Bifunctional adenosylcobalamin biosynthesis protein (cobU) in Cupriavidus metallidurans

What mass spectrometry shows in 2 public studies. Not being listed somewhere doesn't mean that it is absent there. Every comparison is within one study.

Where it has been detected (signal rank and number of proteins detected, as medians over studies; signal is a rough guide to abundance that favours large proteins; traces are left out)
  cultured cells: rank 1000 of 1900 (2 studies, 890 to 1200)

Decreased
  Cupriavidus metallidurans CH34 cells in mineral water | copper ions (3 days) vs untreated | 2.9-fold (n=3)
  Cupriavidus metallidurans CH34 cells in mineral water | copper ions (4 days) vs untreated | 5-fold (n=3)